Plcl1 (Inactive phospholipase C-like protein 1) in Rattus norvegicus [Q62688]

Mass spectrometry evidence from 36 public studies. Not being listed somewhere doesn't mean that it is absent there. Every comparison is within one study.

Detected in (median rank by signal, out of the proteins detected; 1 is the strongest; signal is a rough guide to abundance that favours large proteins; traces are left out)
  lateral septum | rank 520 of 3800 (1 study)
  spinal cord | rank 790 of 5500 (4 studies, 190 to 1300)
  neurointermediate lobe of pituitary | rank 970 of 7400 (2 studies, 490 to 1400)
  trigeminal ganglion | rank 1000 of 4800 (1 study)
  nucleus accumbens | rank 1200 of 5900 (2 studies, 800 to 1600)
  hippocampus | rank 1200 of 4400 (7 studies, 700 to 1800)
  cerebellar white matter | rank 1400 of 4900 (1 study)
  neocortex | rank 1300 of 3300 (1 study)
  medial prefrontal cortex | rank 1700 of 4500 (1 study)
  cerebral cortex | rank 1700 of 3900 (1 study)
  brain | rank 1600 of 3400 (6 studies, 1400 to 2200)
  frontal cortex | rank 2100 of 5800 (2 studies, 920 to 3400)
  cortical neurons | rank 2200 of 4700 (1 study)
  INS-1 832/13 cells | rank 2000 of 3200 (1 study)
  kidney | rank 3100 of 7600 (2 studies, 2600 to 3600)
  medial amygdala | rank 2500 of 4500 (1 study)
  INS-1 cells | rank 2700 of 5000 (1 study)
  cerebellum molecular layer | rank 3400 of 5100 (1 study)
  glomerulus | rank 4200 of 6200 (1 study)
  INS-1E cells | rank 6600 of 10000 (1 study)

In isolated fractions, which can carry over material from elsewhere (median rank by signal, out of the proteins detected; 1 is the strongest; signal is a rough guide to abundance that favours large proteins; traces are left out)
  cultured neurons, membranes | rank 660 of 2300 (1 study)
  frontal cortex, synaptosomes | rank 1200 of 6700 (1 study)

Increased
  rat primary oligodendrocyte precursor cells differentiated into oligodendrocytes in culture for 72 h after siRNA electroporation; Fbxw7 siRNA knockdown vs non-targeting control siRNA: 1.4x (n=5)

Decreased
  hippocampus of 8.5-month-old male rats; NHE6 knockout vs wild type: 1.4x (n=7)

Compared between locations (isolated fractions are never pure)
  femoral bone tissue of rats; defect callus with scaffold vs contralateral bone, diabetic rats, 21 days: 2.6x higher (n=4)
  Rattus norvegicus INS-1E cells; cytoplasm vs total lysate: 2.6x higher (n=3)
  Rattus norvegicus; liver vs brain: 6.6x lower (n=8, technical repeats)